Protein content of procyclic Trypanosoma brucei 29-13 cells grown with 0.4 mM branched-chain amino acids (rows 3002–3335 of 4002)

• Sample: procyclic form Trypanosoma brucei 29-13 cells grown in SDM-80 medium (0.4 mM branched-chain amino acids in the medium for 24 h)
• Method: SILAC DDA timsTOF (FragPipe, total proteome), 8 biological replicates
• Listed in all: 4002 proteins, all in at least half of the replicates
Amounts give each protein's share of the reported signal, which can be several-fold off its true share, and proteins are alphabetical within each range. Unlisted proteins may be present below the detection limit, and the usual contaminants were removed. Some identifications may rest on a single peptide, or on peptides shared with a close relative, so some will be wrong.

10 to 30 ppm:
gene name,protein
Tb11.0850,SCAMP family
Tb11.v5.0169,
Tb11.v5.0179,
Tb11.v5.0202,
Tb11.v5.0233,
Tb11.v5.0282,
Tb11.v5.0357,
Tb11.v5.0365,
Tb11.v5.0427,
Tb11.v5.0433,
Tb11.v5.0465,
Tb11.v5.0474,
Tb11.v5.0481,
Tb11.v5.0738,
TB927.1.1210,Uncharacterized protein
TB927.1.1580,"Cytochrome c oxidase assembly factor, putative electron transport protein SCO1/2, putative"
TB927.1.2320,Thioredoxin-like fold domain-containing protein
Tb927.1.3410,
TB927.1.560,Guanine nucleotide-binding protein subunit beta-like protein
TB927.1.740,Phosphatidylinositol-4-phosphate 5-kinase related
TB927.1.750,Metal-binding domain-containing protein
Tb927.10.10870,
Tb927.10.11160,
Tb927.10.11230,
Tb927.10.11820,
Tb927.10.11890,
Tb927.10.12290,
Tb927.10.1230,
Tb927.10.12620,
Tb927.10.12810,
Tb927.10.12850,
Tb927.10.13000,
Tb927.10.13230,
Tb927.10.13240,
Tb927.10.13600,
Tb927.10.13970,
Tb927.10.14110,
Tb927.10.14300,
Tb927.10.14520,
Tb927.10.14650,
Tb927.10.15140,
Tb927.10.1540,
Tb927.10.15440,
Tb927.10.15860,
Tb927.10.200,
Tb927.10.2210,
Tb927.10.2260,
Tb927.10.2310,
Tb927.10.2720,
Tb927.10.2790,
Tb927.10.2800,
Tb927.10.2940,
Tb927.10.2960,
Tb927.10.3310,
Tb927.10.3580,
Tb927.10.3640,
Tb927.10.3860,
Tb927.10.4040,
Tb927.10.4170,
Tb927.10.4250,
Tb927.10.4550,
Tb927.10.4700,
Tb927.10.5640,
Tb927.10.6170,
Tb927.10.6180,
Tb927.10.650,
Tb927.10.6600,
Tb927.10.6980,
Tb927.10.7130,
Tb927.10.7490,
Tb927.10.7730,
Tb927.10.7860,
Tb927.10.7920,
Tb927.10.8540,
Tb927.10.8830,
Tb927.10.890,
Tb927.10.900,
Tb927.10.9140,
Tb927.10.940,
Tb927.11.10010,
Tb927.11.10110,
Tb927.11.10120,
Tb927.11.10170,
Tb927.11.10580,
Tb927.11.10620,
Tb927.11.11150,
Tb927.11.11490,
Tb927.11.1160,
Tb927.11.11860,
Tb927.11.11940,
Tb927.11.12210,
Tb927.11.12310,
Tb927.11.12360,
Tb927.11.12450,
Tb927.11.12500,
Tb927.11.12910,
Tb927.11.13260,
Tb927.11.13650,
Tb927.11.13660,
Tb927.11.13700,
Tb927.11.13750,
Tb927.11.13800,
Tb927.11.1390,
Tb927.11.14160,
Tb927.11.14170,
Tb927.11.14210,
Tb927.11.14360,
Tb927.11.14495,
Tb927.11.14520,
Tb927.11.14570,
Tb927.11.15140,
Tb927.11.15150,
Tb927.11.15375,
Tb927.11.15580,
Tb927.11.15870,
Tb927.11.16040,
Tb927.11.16110,
Tb927.11.16850,
Tb927.11.16930,
Tb927.11.2150,
Tb927.11.2900,
Tb927.11.2990,
Tb927.11.3190,
Tb927.11.3540,
Tb927.11.3705,
Tb927.11.4030,
Tb927.11.4630,
Tb927.11.4740,
Tb927.11.4840,
Tb927.11.4960,
Tb927.11.5220,
Tb927.11.5270,
Tb927.11.5420,
Tb927.11.5550,
Tb927.11.5640,
Tb927.11.570,
Tb927.11.5880,
Tb927.11.6190,
Tb927.11.6400,
Tb927.11.6770,
Tb927.11.7160,
Tb927.11.7370,
Tb927.11.7430,
Tb927.11.7480,
Tb927.11.7520,
Tb927.11.7530,
Tb927.11.8450,
Tb927.11.8890,
Tb927.11.9060,
Tb927.11.9340,
Tb927.11.9810,
Tb927.11.9820,
Tb927.11.9960,
Tb927.2.2210,
Tb927.2.2270,
Tb927.2.280,
Tb927.2.4060,
Tb927.2.4200,
Tb927.2.4650,
Tb927.2.4830,
Tb927.2.5900,
Tb927.3.1090,
Tb927.3.1130,
Tb927.3.1190,
Tb927.3.1230,
Tb927.3.1400,Alpha-tubulin N-acetyltransferase
Tb927.3.1930,
Tb927.3.2040,
Tb927.3.2260,
Tb927.3.2290,
Tb927.3.2370,
Tb927.3.2950,
Tb927.3.3020,
Tb927.3.3480,
Tb927.3.3520,
Tb927.3.3660,
Tb927.3.3820,
Tb927.3.4170,
Tb927.3.4240,
Tb927.3.4420,
Tb927.3.4620,
Tb927.3.4720,
Tb927.3.4890,
Tb927.3.5250,
Tb927.3.5630,
Tb927.3.760,
Tb927.3.810,
Tb927.4.1610,
Tb927.4.1760,
Tb927.4.1840,
Tb927.4.1970,
Tb927.4.2580,
Tb927.4.2640,
Tb927.4.2650,
Tb927.4.2850,
Tb927.4.2930,
Tb927.4.3160,
Tb927.4.3190,
Tb927.4.3430,
Tb927.4.3770,
Tb927.4.3920,
Tb927.4.4110,
Tb927.4.4350,
Tb927.4.4370,
Tb927.4.4560,
Tb927.4.4930,
Tb927.4.860,
Tb927.4.970,
Tb927.5.1260,
Tb927.5.1510,
Tb927.5.1650,
Tb927.5.2130,
Tb927.5.2430,
Tb927.5.3500,
Tb927.5.4030,
Tb927.5.600,
Tb927.5.770,
Tb927.5.990,
Tb927.6.1510,
Tb927.6.1810,
Tb927.6.2480,
Tb927.6.2890,
Tb927.6.2900,
Tb927.6.3020,
Tb927.6.3460,
Tb927.6.3510,
Tb927.6.3680,
Tb927.6.3790,
Tb927.6.3810,
Tb927.6.3820,
Tb927.6.4260,
Tb927.6.4330,
Tb927.6.4420,
Tb927.6.5050,
Tb927.7.1030,
Tb927.7.1610,
Tb927.7.1820,
Tb927.7.2220,
Tb927.7.2250,
Tb927.7.2450,
Tb927.7.3150,
Tb927.7.3520,
Tb927.7.3530,
Tb927.7.3570,
Tb927.7.4140,
Tb927.7.4330,
Tb927.7.4360,
Tb927.7.4470,
Tb927.7.5230,
Tb927.7.5240,
Tb927.7.5260,
Tb927.7.5280,
Tb927.7.5330,
Tb927.7.5670,
Tb927.7.5730,
Tb927.7.580,
Tb927.7.5810,
Tb927.7.5830,
Tb927.7.6200,
Tb927.7.6210,
Tb927.7.6440,
Tb927.7.6460,
Tb927.7.7060,
Tb927.7.7250,
Tb927.7.7280,
Tb927.7.820,
Tb927.7.830,
Tb927.8.1370,
Tb927.8.1790,
Tb927.8.1940,
Tb927.8.2300,
Tb927.8.2490,
Tb927.8.2530,
Tb927.8.2670,
Tb927.8.2710,
Tb927.8.3170,
Tb927.8.3210,
Tb927.8.3860,
Tb927.8.3980,
Tb927.8.4030,
Tb927.8.4160,
Tb927.8.4190,
Tb927.8.4320,
Tb927.8.4480,
Tb927.8.4920,
Tb927.8.5040,
Tb927.8.5220,
Tb927.8.5420,
Tb927.8.5620,
Tb927.8.5770,
Tb927.8.580,
Tb927.8.6460,
Tb927.8.6490,
Tb927.8.710,
Tb927.8.7120,
Tb927.8.7200,
Tb927.8.7370,
Tb927.8.7570,
Tb927.8.8340,
Tb927.8.880,
Tb927.8.910,
Tb927.9.10080,
Tb927.9.10680,
Tb927.9.11900,
Tb927.9.12140,
Tb927.9.12150,
Tb927.9.13100,
Tb927.9.13120,
Tb927.9.13240,
Tb927.9.13350,
Tb927.9.13470,
Tb927.9.1470,
Tb927.9.15660,
Tb927.9.2050,
Tb927.9.2100,
Tb927.9.2550,
Tb927.9.2650,
Tb927.9.2910,
Tb927.9.3390,
Tb927.9.3560,
Tb927.9.3750,
Tb927.9.4250,
Tb927.9.4940,
Tb927.9.5240,
Tb927.9.5490,
Tb927.9.6270,
Tb927.9.6720,
Tb927.9.6890,
Tb927.9.7250,
Tb927.9.7690,
Tb927.9.8380,
Tb927.9.9150,
Tb927.9.9600,
Tb927.9.9710,